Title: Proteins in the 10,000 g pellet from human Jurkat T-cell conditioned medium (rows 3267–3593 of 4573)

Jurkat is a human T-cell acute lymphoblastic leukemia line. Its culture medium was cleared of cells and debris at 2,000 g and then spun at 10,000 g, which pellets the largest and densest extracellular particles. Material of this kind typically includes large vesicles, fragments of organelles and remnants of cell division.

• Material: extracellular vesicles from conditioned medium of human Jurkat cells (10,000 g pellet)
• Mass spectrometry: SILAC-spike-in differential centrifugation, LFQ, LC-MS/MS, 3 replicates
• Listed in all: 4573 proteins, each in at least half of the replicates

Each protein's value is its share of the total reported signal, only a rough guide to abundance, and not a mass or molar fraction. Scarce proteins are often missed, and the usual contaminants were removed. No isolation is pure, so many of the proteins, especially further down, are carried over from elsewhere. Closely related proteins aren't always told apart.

3267. ACSF2 [Q96CM8] — 12 ppm, known location: mitochondrion
3268. RGPD3 [A6NKT7] — 12 ppm
3269. SYNE1 [Q8NF91] — 12 ppm, known location: nucleus and cytoplasm
3270. CCDC59 [Q9P031] — 12 ppm, known location: nucleus
3271. POLR1E [Q9GZS1] — 12 ppm, known location: nucleus and nucleolus
3272. OSBPL11 [Q9BXB4] — 12 ppm, known location: late endosome membrane and Golgi
3273. AP1S1 [P61966] — 12 ppm, known location: Golgi and cytoplasmic vesicle membrane
3274. NLN [Q9BYT8] — 12 ppm, known location: mitochondrion and cytoplasm
3275. UBL3 [O95164] — 12 ppm, known location: cell membrane
3276. DTD1 [Q8TEA8] — 12 ppm, known location: nucleus and cytoplasm
3277. HNRNPH2 [P55795] — 12 ppm, known location: nucleus and nucleoplasm
3278. CCP110 [O43303] — 12 ppm, known location: cytoplasm and cytoskeleton
3279. FER [P16591] — 12 ppm, known location: cytoplasm and cytoskeleton
3280. TRAFD1 [O14545] — 12 ppm
3281. BECN1 [Q14457] — 12 ppm, known location: cytoplasm and Golgi
3282. CHCHD2/CHCHD2P9 [Q9Y6H1] — 12 ppm, known location: nucleus and mitochondrion
3283. EFHD1 [Q9BUP0] — 12 ppm, known location: mitochondrion
3284. GTF3A [Q92664] — 12 ppm, known location: nucleus
3285. GOPC [Q9HD26] — 12 ppm, known location: cytoplasm and Golgi
3286. DCTN5 [Q9BTE1] — 12 ppm, known location: cytoplasm and cytoskeleton
3287. RIF1 [Q5UIP0] — 12 ppm, known location: nucleus and chromosome
3288. TULP3 [O75386] — 12 ppm, known location: nucleus and cell membrane
3289. STRIP1 [Q5VSL9] — 12 ppm, known location: cytoplasm
3290. NELFE [P18615] — 12 ppm, known location: nucleus and chromosome
3291. PPP1R16B [Q96T49] — 12 ppm, known location: cell membrane and nucleus
3292. RRBP1 [Q9P2E9] — 12 ppm, known location: endoplasmic reticulum
3293. HECTD3 [Q5T447] — 12 ppm, known location: cytoplasm and perinuclear region
3294. TOR1A [O14656] — 12 ppm, known location: endoplasmic reticulum and nucleus
3295. PPIG [Q13427] — 12 ppm, known location: nucleus
3296. GOLPH3 [Q9H4A6] — 12 ppm, known location: Golgi and mitochondrion
3297. HDAC2 [Q92769] — 12 ppm, known location: nucleus and cytoplasm
3298. DIMT1 [Q9UNQ2] — 12 ppm, known location: nucleus and nucleoplasm
3299. RABGEF1 [Q9UJ41] — 12 ppm, known location: cytoplasm and early endosome
3300. LRWD1 [Q9UFC0] — 12 ppm, known location: nucleus and chromosome
3301. LDLR [P01130] — 12 ppm, known location: cell membrane and membrane
3302. RWDD1 [Q9H446] — 12 ppm
3303. KHNYN [O15037] — 12 ppm
3304. GALNT1 [Q10472] — 12 ppm, known location: Golgi and secreted
3305. MMUT [P22033] — 12 ppm, known location: mitochondrion and cytoplasm
3306. SFXN3 [Q9BWM7] — 12 ppm, known location: mitochondrion
3307. WDR91 [A4D1P6] — 12 ppm, known location: early endosome membrane and late endosome membrane
3308. ANKRD50 [Q9ULJ7] — 12 ppm, known location: endosome
3309. PSMG4 [Q5JS54] — 11 ppm
3310. PASK [Q96RG2] — 11 ppm, known location: cytoplasm and nucleus
3311. DAG1 [Q14118] — 11 ppm, known location: secreted and extracellular space
3312. ATAD1 [Q8NBU5] — 11 ppm, known location: mitochondrion and peroxisome
3313. TUBB3 [Q13509] — 11 ppm, known location: cytoplasm and cytoskeleton
3314. TRAPPC13 [A5PLN9] — 11 ppm
3315. MORF4L1 [Q9UBU8] — 11 ppm, known location: nucleus
3316. DAP [P51397] — 11 ppm
3317. YTHDC1 [Q96MU7] — 11 ppm, known location: nucleus
3318. PLEKHF1 [Q96S99] — 11 ppm, known location: nucleus and cytoplasm
3319. UQCRFS1/UQCRFS1P1 [P47985] — 11 ppm, known location: mitochondrion
3320. TSR2 [Q969E8] — 11 ppm
3321. CNOT11 [Q9UKZ1] — 11 ppm, known location: cytoplasm and nucleus
3322. AGO3 [Q9H9G7] — 11 ppm, known location: cytoplasm and p-body
3323. NKIRAS2 [Q9NYR9] — 11 ppm, known location: cytoplasm
3324. MT-CO1 [P00395] — 11 ppm, known location: mitochondrion
3325. MICOS10 [Q5TGZ0] — 11 ppm, known location: mitochondrion
3326. LSG1 [Q9H089] — 11 ppm, known location: cytoplasm and endoplasmic reticulum
3327. CDK17 [Q00537] — 11 ppm
3328. SHC1 [P29353] — 11 ppm, known location: cytoplasm and cell junction
3329. CPVL [Q9H3G5] — 11 ppm
3330. TTI1 [O43156] — 11 ppm, known location: cytoplasm
3331. SPAG1 [Q07617] — 11 ppm, known location: cytoplasm and dynein axonemal particle
3332. SKA1 [Q96BD8] — 11 ppm, known location: cytoplasm and cytoskeleton
3333. LARP7 [Q4G0J3] — 11 ppm, known location: nucleus and nucleoplasm
3334. UBXN4 [Q92575] — 11 ppm, known location: endoplasmic reticulum and nucleus
3335. FTL [P02792] — 11 ppm, known location: cytoplasmic vesicle and autophagosome
3336. UBR2 [Q8IWV8] — 11 ppm, known location: nucleus and chromosome
3337. UBE4B [O95155] — 11 ppm, known location: cytoplasm and nucleus
3338. RNF130 [Q86XS8] — 11 ppm, known location: membrane and cytoplasm
3339. RCL1 [Q9Y2P8] — 11 ppm, known location: nucleus and nucleolus
3340. MIX23 [Q4VC31] — 11 ppm
3341. ILDR2 [Q71H61] — 11 ppm, known location: endoplasmic reticulum and cell junction
3342. TBC1D13 [Q9NVG8] — 11 ppm, known location: membrane and cytoplasm
3343. SEC62 [Q99442] — 11 ppm, known location: endoplasmic reticulum
3344. CHCHD6 [Q9BRQ6] — 11 ppm, known location: mitochondrion
3345. MRPL1 [Q9BYD6] — 11 ppm, known location: mitochondrion
3346. PDXK [O00764] — 11 ppm, known location: cytoplasm and cytosol
3347. WDR41 [Q9HAD4] — 11 ppm, known location: cytoplasm
3348. CEP85 [Q6P2H3] — 11 ppm, known location: cytoplasm and cytoskeleton
3349. SLC29A2 [Q14542] — 11 ppm, known location: apical cell membrane and basolateral cell membrane
3350. IRF2BP1 [Q8IU81] — 11 ppm, known location: nucleus
3351. PUDP [Q08623] — 11 ppm
3352. SDHB [P21912] — 11 ppm, known location: mitochondrion
3353. CD6 [P30203] — 11 ppm, known location: cell membrane and secreted
3354. RGCC [Q9H4X1] — 11 ppm, known location: cytoplasm and nucleus
3355. SURF4 [O15260] — 11 ppm, known location: endoplasmic reticulum and Golgi
3356. SLC35B2 [Q8TB61] — 11 ppm, known location: Golgi
3357. NSUN5 [Q96P11] — 11 ppm, known location: nucleus and nucleolus
3358. LYSMD2 [Q8IV50] — 11 ppm
3359. WDR6 [Q9NNW5] — 11 ppm, known location: cytoplasm
3360. KCMF1 [Q9P0J7] — 11 ppm, known location: cytoplasm and late endosome
3361. ACTMAP [Q5BKX5] — 11 ppm, known location: cytoplasm
3362. QRICH1 [Q2TAL8] — 11 ppm, known location: nucleus and cytoplasm
3363. MRPS31 [Q92665] — 11 ppm, known location: mitochondrion
3364. GNB1L [Q9BYB4] — 11 ppm, known location: cytoplasm and nucleus
3365. CENPK [Q9BS16] — 11 ppm, known location: nucleus and chromosome
3366. FAR1 [Q8WVX9] — 11 ppm, known location: peroxisome
3367. RASAL1 [O95294] — 11 ppm
3368. ATG16L1 [Q676U5] — 11 ppm, known location: cytoplasm and preautophagosomal structure membrane
3369. RUFY3 [Q7L099] — 11 ppm, known location: cytoplasm and endomembrane system
3370. GAR1 [Q9NY12] — 11 ppm, known location: nucleus and nucleolus
3371. KDM3B [Q7LBC6] — 11 ppm, known location: nucleus
3372. HMBS [P08397] — 11 ppm, known location: cytoplasm and cytosol
3373. PTAR1 [Q7Z6K3] — 11 ppm
3374. OGA [O60502] — 11 ppm, known location: nucleus and cytoplasm
3375. PIP4K2C [Q8TBX8] — 11 ppm, known location: endoplasmic reticulum and cytoplasm
3376. DARS2 [Q6PI48] — 11 ppm, known location: mitochondrion
3377. RINT1 [Q6NUQ1] — 11 ppm, known location: cytoplasm and endoplasmic reticulum
3378. ARL8A [Q96BM9] — 11 ppm, known location: late endosome membrane and lysosome
3379. DLST [P36957] — 11 ppm, known location: mitochondrion and nucleus
3380. CKAP2 [Q8WWK9] — 11 ppm, known location: cytoplasm and cytoskeleton
3381. SYNRG [Q9UMZ2] — 10 ppm, known location: cytoplasm and Golgi
3382. GPSM3 [Q9Y4H4] — 10 ppm, known location: cytoplasm
3383. BLOC1S2 [Q6QNY1] — 10 ppm, known location: cytoplasm and cytoskeleton
3384. BEND5 [Q7L4P6] — 10 ppm
3385. MTHFS [P49914] — 10 ppm, known location: cytoplasm
3386. POLR2G [P62487] — 10 ppm, known location: nucleus
3387. LGALS8 [O00214] — 10 ppm, known location: cytoplasmic vesicle and cytoplasm
3388. MRPS28 [Q9Y2Q9] — 10 ppm, known location: mitochondrion
3389. ZDHHC18 [Q9NUE0] — 10 ppm, known location: Golgi
3390. FAF2 [Q96CS3] — 10 ppm, known location: cytoplasm and lipid droplet
3391. RAD54B [Q9Y620] — 10 ppm, known location: nucleus
3392. SPDL1 [Q96EA4] — 10 ppm, known location: cytoplasm and cytoskeleton
3393. OCRL [Q01968] — 10 ppm, known location: cytoplasmic vesicle and phagosome membrane
3394. PANX1 [Q96RD7] — 10 ppm, known location: cell membrane and endoplasmic reticulum
3395. TOX [O94900] — 10 ppm, known location: nucleus
3396. CADM1 [Q9BY67] — 10 ppm, known location: cell membrane and synapse
3397. BLOC1S1 [P78537] — 10 ppm, known location: mitochondrion and cytoplasm
3398. CYBC1 [Q9BQA9] — 10 ppm, known location: endoplasmic reticulum
3399. RALBP1 [Q15311] — 10 ppm, known location: cell membrane and cytoplasm
3400. SP1 [P08047] — 10 ppm, known location: nucleus and cytoplasm
3401. SUMF2 [Q8NBJ7] — 10 ppm, known location: endoplasmic reticulum
3402. GAA [P10253] — 10 ppm, known location: lysosome
3403. PRIM2 [P49643] — 10 ppm
3404. SH2D2A [Q9NP31] — 10 ppm, known location: cytoplasm
3405. MRPS2 [Q9Y399] — 10 ppm, known location: mitochondrion
3406. GPRIN1 [Q7Z2K8] — 10 ppm, known location: cell membrane and cell projection
3407. ANKZF1 [Q9H8Y5] — 10 ppm, known location: cytoplasm
3408. BOLA1 [Q9Y3E2] — 10 ppm, known location: mitochondrion
3409. UVRAG [Q9P2Y5] — 10 ppm, known location: late endosome and lysosome
3410. NAA30 [Q147X3] — 10 ppm, known location: cytoplasm and nucleus
3411. PIK3CB [P42338] — 10 ppm, known location: cytoplasm and nucleus
3412. KATNA1 [O75449] — 10 ppm, known location: cytoplasm and midbody
3413. SNTB1 [Q13884] — 10 ppm, known location: cell membrane and sarcolemma
3414. ERLIN1 [O75477] — 10 ppm, known location: endoplasmic reticulum
3415. ARFGEF2 [Q9Y6D5] — 10 ppm, known location: cytoplasm and membrane
3416. ISCA2 [Q86U28] — 10 ppm, known location: mitochondrion
3417. LARP4 [Q71RC2] — 10 ppm, known location: cytoplasm and stress granule
3418. PRPF38B [Q5VTL8] — 10 ppm, known location: nucleus
3419. DNAJC21 [Q5F1R6] — 10 ppm, known location: cytoplasm and nucleus
3420. TBC1D17 [Q9HA65] — 10 ppm, known location: cytoplasmic vesicle and autophagosome
3421. EMC2 [Q15006] — 10 ppm, known location: endoplasmic reticulum
3422. ACBD6 [Q9BR61] — 10 ppm, known location: cytoplasm and nucleus
3423. ASH2L [Q9UBL3] — 10 ppm, known location: nucleus
3424. SNAPIN [O95295] — 10 ppm, known location: membrane and cytoplasm
3425. POLR1B [Q9H9Y6] — 10 ppm, known location: nucleus and nucleolus
3426. TMEM26 [Q6ZUK4] — 10 ppm, known location: membrane
3427. DIS3L2 [Q8IYB7] — 10 ppm, known location: cytoplasm and p-body
3428. F8A1 [P23610] — 10 ppm, known location: cytoplasm and nucleus
3429. CTDSP2 [O14595] — 10 ppm, known location: nucleus
3430. CHAC2 [Q8WUX2] — 10 ppm, known location: cytoplasm and cytosol
3431. GNAO1 [P09471] — 10 ppm, known location: cell membrane and membrane
3432. MTA1 [Q13330] — 9.9 ppm, known location: nucleus and cytoplasm
3433. TAOK2 [Q9UL54] — 9.9 ppm, known location: cytoplasmic vesicle membrane and cytoplasm
3434. HYCC1 [Q9BYI3] — 9.9 ppm, known location: cytoplasm and cytosol
3435. GMIP [Q9P107] — 9.9 ppm
3436. LYRM7 [Q5U5X0] — 9.9 ppm, known location: mitochondrion
3437. RRP1B [Q14684] — 9.9 ppm, known location: nucleus and nucleolus
3438. PI16 [Q6UXB8] — 9.8 ppm, known location: secreted
3439. ZC3H18 [Q86VM9] — 9.8 ppm, known location: nucleus
3440. TRA2A [Q13595] — 9.8 ppm, known location: nucleus
3441. RINL [Q6ZS11] — 9.8 ppm, known location: cell projection and ruffle
3442. RASGRP1 [O95267] — 9.8 ppm, known location: cytoplasm and cytosol
3443. GTF3C1 [Q12789] — 9.8 ppm, known location: nucleus
3444. MYCBP [Q99417] — 9.8 ppm, known location: cytoplasm and nucleus
3445. CERK [Q8TCT0] — 9.8 ppm, known location: cytoplasm and cell membrane
3446. MAEA [Q7L5Y9] — 9.7 ppm, known location: cytoplasm and nucleus
3447. KIF18A [Q8NI77] — 9.7 ppm, known location: cell projection and ruffle
3448. METTL13 [Q8N6R0] — 9.7 ppm, known location: cytoplasm and nucleus
3449. DTWD2 [Q8NBA8] — 9.7 ppm, known location: cytoplasm and nucleus
3450. PARP14 [Q460N5] — 9.7 ppm, known location: nucleus and cytoplasm
3451. REEP5 [Q00765] — 9.7 ppm, known location: endoplasmic reticulum and sarcoplasmic reticulum membrane
3452. RAPGEF2 [Q9Y4G8] — 9.7 ppm, known location: cytoplasm and perinuclear region
3453. SLC4A8 [Q2Y0W8] — 9.7 ppm, known location: apical cell membrane and basolateral cell membrane
3454. COMMD8 [Q9NX08] — 9.6 ppm, known location: cytoplasm and nucleus
3455. DTX1 [Q86Y01] — 9.6 ppm, known location: cytoplasm and nucleus
3456. NOP14 [P78316] — 9.6 ppm, known location: nucleus and nucleolus
3457. GNL3L [Q9NVN8] — 9.6 ppm, known location: nucleus and nucleolus
3458. S100A10 [P60903] — 9.6 ppm
3459. MED20 [Q9H944] — 9.6 ppm, known location: nucleus
3460. FNTB [P49356] — 9.6 ppm
3461. RMDN3 [Q96TC7] — 9.6 ppm, known location: mitochondrion and cytoplasm
3462. MAP1A [P78559] — 9.6 ppm, known location: cytoplasm and cytoskeleton
3463. GAS2L1 [Q99501] — 9.6 ppm, known location: cytoplasm and cytoskeleton
3464. NLRC3 [Q7RTR2] — 9.6 ppm, known location: cytoplasm
3465. CISD2 [Q8N5K1] — 9.6 ppm, known location: endoplasmic reticulum and mitochondrion
3466. PAXBP1 [Q9Y5B6] — 9.5 ppm, known location: nucleus
3467. LEMD2 [Q8NC56] — 9.5 ppm, known location: nucleus and cytoplasm
3468. HAUS3 [Q68CZ6] — 9.5 ppm, known location: cytoplasm and cytoskeleton
3469. METTL2B [Q6P1Q9] — 9.5 ppm, known location: cytoplasm
3470. GTSE1 [Q9NYZ3] — 9.5 ppm, known location: cytoplasm and cytoskeleton
3471. DENND4C [Q5VZ89] — 9.5 ppm, known location: cytoplasmic vesicle membrane and cell membrane
3472. TBCCD1 [Q9NVR7] — 9.4 ppm, known location: cytoplasm and cytoskeleton
3473. CTTN [Q14247] — 9.4 ppm, known location: cytoplasm and cytoskeleton
3474. STARD4 [Q96DR4] — 9.4 ppm
3475. NFKBIE [O00221] — 9.4 ppm, known location: cytoplasm
3476. RAB39B [Q96DA2] — 9.4 ppm, known location: cell membrane and cytoplasmic vesicle membrane
3477. BRD2 [P25440] — 9.4 ppm, known location: nucleus and chromosome
3478. SKIC2 [Q15477] — 9.4 ppm, known location: nucleus and cytoplasm
3479. TGFBRAP1 [Q8WUH2] — 9.3 ppm, known location: cytoplasm and early endosome
3480. JAK2 [O60674] — 9.3 ppm, known location: endomembrane system and cytoplasm
3481. CYC1 [P08574] — 9.3 ppm, known location: mitochondrion
3482. CENPM [Q9NSP4] — 9.3 ppm, known location: nucleus and cytoplasm
3483. TDP2 [O95551] — 9.3 ppm, known location: nucleus and pml body
3484. YLPM1 [P49750] — 9.3 ppm, known location: nucleus
3485. CYTH3 [O43739] — 9.3 ppm, known location: cytoplasm and cytosol
3486. POP1 [Q99575] — 9.3 ppm, known location: nucleus and nucleolus
3487. SCAF4 [O95104] — 9.3 ppm, known location: nucleus
3488. NDUFA13 [Q9P0J0] — 9.2 ppm, known location: mitochondrion and nucleus
3489. ARL6 [Q9H0F7] — 9.2 ppm, known location: cell projection and cilium membrane
3490. TRAPPC12 [Q8WVT3] — 9.2 ppm, known location: endoplasmic reticulum and nucleus
3491. LGALSL [Q3ZCW2] — 9.2 ppm
3492. GCSH [P23434] — 9.2 ppm, known location: mitochondrion
3493. FSD1L [Q9BXM9] — 9.2 ppm
3494. UBE4A [Q14139] — 9.1 ppm, known location: cytoplasm
3495. MTMR12 [Q9C0I1] — 9.1 ppm, known location: cytoplasm and sarcoplasmic reticulum
3496. LZTR1 [Q8N653] — 9.1 ppm, known location: endomembrane system and recycling endosome
3497. WDR75 [Q8IWA0] — 9.1 ppm, known location: nucleus and nucleolus
3498. PPP1R14B [Q96C90] — 9.1 ppm, known location: cytoplasm
3499. ARHGAP12 [Q8IWW6] — 9.1 ppm
3500. ARIH2 [O95376] — 9.1 ppm, known location: nucleus and cytoplasm
3501. ADGRE2 [Q9UHX3] — 9.1 ppm, known location: cell membrane and cell projection
3502. SV2A [Q7L0J3] — 9.1 ppm, known location: presynapse and cytoplasmic vesicle
3503. TOE1 [Q96GM8] — 9.1 ppm, known location: nucleus and nucleolus
3504. CENPH [Q9H3R5] — 9 ppm, known location: nucleus and chromosome
3505. SCLY [Q96I15] — 9 ppm, known location: cytoplasm and cytosol
3506. CDK5RAP2 [Q96SN8] — 9 ppm, known location: cytoplasm and cytoskeleton
3507. PELP1 [Q8IZL8] — 9 ppm, known location: nucleus and nucleolus
3508. FASTKD2 [Q9NYY8] — 9 ppm, known location: mitochondrion
3509. NAA35 [Q5VZE5] — 9 ppm, known location: cytoplasm
3510. SH3GL3 [Q99963] — 9 ppm, known location: cytoplasm and early endosome membrane
3511. CELF1 [Q92879] — 9 ppm, known location: nucleus and cytoplasm
3512. NAXD [Q8IW45] — 8.9 ppm, known location: mitochondrion
3513. DTNB [O60941] — 8.9 ppm, known location: cytoplasm and postsynaptic density
3514. BMP2K [Q9NSY1] — 8.9 ppm, known location: nucleus
3515. BCKDHA [P12694] — 8.9 ppm, known location: mitochondrion
3516. ACAD8 [Q9UKU7] — 8.9 ppm, known location: mitochondrion
3517. COG2 [Q14746] — 8.9 ppm, known location: Golgi
3518. MAGT1 [Q9H0U3] — 8.9 ppm, known location: cell membrane and endoplasmic reticulum
3519. GCA [P28676] — 8.9 ppm, known location: cytoplasm and cytoplasmic granule membrane
3520. DHX38 [Q92620] — 8.9 ppm, known location: nucleus
3521. HERC1 [Q15751] — 8.9 ppm, known location: membrane and cytoplasm
3522. CKS1B [P61024] — 8.8 ppm
3523. SQLE [Q14534] — 8.8 ppm, known location: microsome membrane and endoplasmic reticulum
3524. TRAPPC8 [Q9Y2L5] — 8.8 ppm, known location: Golgi
3525. AKAP13 [Q12802] — 8.8 ppm, known location: cytoplasm and cytosol
3526. ITM2A [O43736] — 8.8 ppm, known location: membrane
3527. PDCD11 [Q14690] — 8.8 ppm, known location: nucleus and nucleolus
3528. TNKS1BP1 [Q9C0C2] — 8.8 ppm, known location: nucleus and cytoplasm
3529. CEBPZ [Q03701] — 8.8 ppm, known location: nucleus
3530. MRPL18 [Q9H0U6] — 8.8 ppm, known location: mitochondrion
3531. PSME3IP1 [Q9GZU8] — 8.8 ppm, known location: nucleus
3532. PIAS1 [O75925] — 8.8 ppm, known location: nucleus and pml body
3533. HIBADH [P31937] — 8.7 ppm, known location: mitochondrion
3534. MRPS6 [P82932] — 8.7 ppm, known location: mitochondrion
3535. BLOC1S5 [Q8TDH9] — 8.7 ppm
3536. DCP1A [Q9NPI6] — 8.7 ppm, known location: cytoplasm and p-body
3537. UQCRB [P14927] — 8.7 ppm, known location: mitochondrion
3538. SKI [P12755] — 8.7 ppm, known location: nucleus
3539. TTC27 [Q6P3X3] — 8.7 ppm
3540. BUD31 [P41223] — 8.7 ppm, known location: nucleus
3541. MADD [Q8WXG6] — 8.6 ppm, known location: cell membrane and cytoplasm
3542. MAP4K2 [Q12851] — 8.6 ppm, known location: cytoplasm and basolateral cell membrane
3543. STK25 [O00506] — 8.6 ppm, known location: cytoplasm and Golgi
3544. BICD1 [Q96G01] — 8.6 ppm, known location: Golgi
3545. SLC19A2 [O60779] — 8.6 ppm, known location: cell membrane
3546. SSBP2 [P81877] — 8.6 ppm, known location: nucleus
3547. POLR3B [Q9NW08] — 8.6 ppm, known location: nucleus and cytoplasm
3548. SMG7 [Q92540] — 8.6 ppm, known location: cytoplasm and nucleus
3549. OGT [O15294] — 8.6 ppm, known location: nucleus and cytoplasm
3550. PEX5 [P50542] — 8.6 ppm, known location: cytoplasm and cytosol
3551. LTV1 [Q96GA3] — 8.6 ppm, known location: cytoplasm
3552. ATG7 [O95352] — 8.6 ppm, known location: cytoplasm and preautophagosomal structure
3553. LACTB [P83111] — 8.5 ppm, known location: mitochondrion
3554. RCN1 [Q15293] — 8.5 ppm, known location: endoplasmic reticulum
3555. GEMIN4 [P57678] — 8.5 ppm, known location: cytoplasm and nucleus
3556. SIN3A [Q96ST3] — 8.5 ppm, known location: nucleus and nucleolus
3557. DNAJC3 [Q13217] — 8.5 ppm, known location: endoplasmic reticulum
3558. RASSF7 [Q02833] — 8.5 ppm, known location: cytoplasm and cytoskeleton
3559. RFT1 [Q96AA3] — 8.5 ppm, known location: endoplasmic reticulum
3560. SIKE1 [Q9BRV8] — 8.5 ppm, known location: cytoplasm
3561. LSM14B [Q9BX40] — 8.5 ppm, known location: cytoplasm and cytoplasmic ribonucleoprotein granule
3562. VPS39 [Q96JC1] — 8.5 ppm, known location: cytoplasm and lysosome
3563. PARP12 [Q9H0J9] — 8.5 ppm, known location: nucleus and Golgi
3564. ETHE1 [O95571] — 8.5 ppm, known location: cytoplasm and nucleus
3565. RNF7 [Q9UBF6] — 8.5 ppm, known location: cytoplasm and nucleus
3566. BCAS3 [Q9H6U6] — 8.4 ppm, known location: nucleus and cytoplasm
3567. VAPB [O95292] — 8.4 ppm, known location: endoplasmic reticulum
3568. COG3 [Q96JB2] — 8.4 ppm, known location: Golgi
3569. CA9 [Q16790] — 8.4 ppm, known location: nucleus and nucleolus
3570. RRP9 [O43818] — 8.4 ppm, known location: nucleus and nucleolus
3571. NUP155 [O75694] — 8.4 ppm, known location: nucleus and nuclear pore complex
3572. GEMIN2 [O14893] — 8.4 ppm, known location: nucleus and gem
3573. EIF4E2 [O60573] — 8.3 ppm, known location: cytoplasm and p-body
3574. EHBP1 [Q8NDI1] — 8.3 ppm, known location: cytoplasm and membrane
3575. TGFBR2 [P37173] — 8.3 ppm, known location: cell membrane and membrane raft
3576. ZC3H4 [Q9UPT8] — 8.3 ppm, known location: chromosome
3577. TTC7B [Q86TV6] — 8.3 ppm, known location: cytoplasm and cytosol
3578. TLE5 [Q08117] — 8.3 ppm, known location: nucleus
3579. MAP2K5 [Q13163] — 8.3 ppm
3580. LUC7L [Q9NQ29] — 8.3 ppm
3581. SLC35E1 [Q96K37] — 8.3 ppm, known location: membrane
3582. GINS1 [Q14691] — 8.2 ppm, known location: nucleus and chromosome
3583. CCDC47 [Q96A33] — 8.2 ppm, known location: endoplasmic reticulum and rough endoplasmic reticulum membrane
3584. FAM98A [Q8NCA5] — 8.2 ppm
3585. MRPL24 [Q96A35] — 8.2 ppm, known location: mitochondrion
3586. NAPB [Q9H115] — 8.2 ppm, known location: membrane
3587. RBM14 [Q96PK6] — 8.2 ppm, known location: nucleus and nucleolus
3588. CHTOP [Q9Y3Y2] — 8.2 ppm, known location: nucleus and nucleolus
3589. POLDIP2 [Q9Y2S7] — 8.2 ppm, known location: mitochondrion and nucleus
3590. SMAD5 [Q99717] — 8.2 ppm, known location: cytoplasm and nucleus
3591. WDR47 [O94967] — 8.2 ppm, known location: cytoplasm and cytoskeleton
3592. ANAPC5 [Q9UJX4] — 8.2 ppm, known location: nucleus and cytoplasm
3593. FUCA1 [P04066] — 8.2 ppm, known location: lysosome